Uncharacterized protein (SERPINI1) in Bos taurus

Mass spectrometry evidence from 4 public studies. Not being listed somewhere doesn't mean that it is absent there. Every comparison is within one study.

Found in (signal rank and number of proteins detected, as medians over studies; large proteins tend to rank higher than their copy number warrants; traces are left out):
- anterior pituitary	rank 590 of 3800 (1 study)
- vitreous humor	rank 350 of 1200 (1 study)
- arcuate nucleus	rank 1500 of 4300 (1 study)
- testis	rank 1700 of 4400 (1 study)

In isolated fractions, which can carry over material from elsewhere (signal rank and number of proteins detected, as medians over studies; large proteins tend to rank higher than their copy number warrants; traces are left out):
- vitreous humor, extracellular vesicles	rank 100 of 970 (1 study)